Arabidopsis thaliana MRH10.11 (At5g44000)

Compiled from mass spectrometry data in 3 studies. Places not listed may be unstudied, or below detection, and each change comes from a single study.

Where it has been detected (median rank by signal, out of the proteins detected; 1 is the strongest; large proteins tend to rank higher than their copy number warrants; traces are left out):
* whole plant — no. 4300 of 10000 (1 study)
* seed — no. 4200 of 7800 (1 study)

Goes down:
* imbibed (48 h) vs after-ripened seeds, monosomal fraction — seeds of Arabidopsis thaliana accession Cvi-0 — quantified only in Cvi AR mono (n=3)